== Saccharomyces cerevisiae PSR1 – Phosphatase PSR1 [Q07800] ==

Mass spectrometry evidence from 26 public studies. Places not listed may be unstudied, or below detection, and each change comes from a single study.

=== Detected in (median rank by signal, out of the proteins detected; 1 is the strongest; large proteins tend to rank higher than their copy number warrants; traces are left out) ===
cultured cells; #2300 of 3900 (20 studies, middle half 1600 to 2600)

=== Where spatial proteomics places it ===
plasma membrane; yeast cells

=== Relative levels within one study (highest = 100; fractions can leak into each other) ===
fractions of cultured cells: ER membranes, Rtn1 immunoisolation 100, carbonate-washed membranes 83, crude membranes 54, whole 29

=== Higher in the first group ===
Saccharomyces cerevisiae chemostat cultures at dilution rate 0.2 per hour | nitrogen limitation (C/N 50) vs carbon limitation | 1.5x (n=2)

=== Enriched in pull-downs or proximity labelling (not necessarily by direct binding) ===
pull-downs with peptide-coupled SulfoLink beads from cytosolic fractions of Saccharomyces cerevisiae grown on glycerol medium | Tom6 wild-type trap-peptide pull-down vs cysteine-blocked control beads | 3x (n=3)

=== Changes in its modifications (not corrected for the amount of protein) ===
S110 phosphorylation (Q07800): Saccharomyces cerevisiae cells grown in SD medium | 8 days of starvation vs exponential growth, both untreated | 2.9x higher (n=3)
S110 phosphorylation (Q07800): Saccharomyces cerevisiae BY4741 cells | starvation vs exponential growth | 1.8x lower (n=2)
S54 phosphorylation (Q07800): Saccharomyces cerevisiae wild-type cells grown in synthetic dextrose complete medium | nitrogen starvation vs exponential growth, wild type | 1.6x higher (n=6)
S57 phosphorylation (Q07800): Saccharomyces cerevisiae cells grown in SD medium | 8 days of starvation vs exponential growth, both untreated | 2.3x higher (n=3)
S57 phosphorylation (Q07800): Saccharomyces cerevisiae cells grown in SD medium | heat shock vs exponential growth, both untreated | quantified only in exponential untreated (n=3)
S61 phosphorylation (Q07800): Saccharomyces cerevisiae cells grown in synthetic dextrose complete medium | rapamycin for 1 h vs untreated, in npr1 deletion cells | 2.1x lower (n=3)
S61 phosphorylation (Q07800): Saccharomyces cerevisiae wild-type cells grown in synthetic dextrose complete medium | nitrogen starvation vs exponential growth, wild type | 2.7x lower (n=6)
S66 phosphorylation (Q07800): Saccharomyces cerevisiae wild-type cells grown in synthetic dextrose complete medium | nitrogen starvation vs exponential growth, wild type | 2.9x higher (n=6)
S67 phosphorylation (Q07800): Saccharomyces cerevisiae wild-type cells grown in synthetic dextrose complete medium | nitrogen starvation vs exponential growth, wild type | 2.6x higher (n=6)
S78 phosphorylation (Q07800): Saccharomyces cerevisiae BY4741 cells | starvation vs exponential growth | 3x lower (n=2)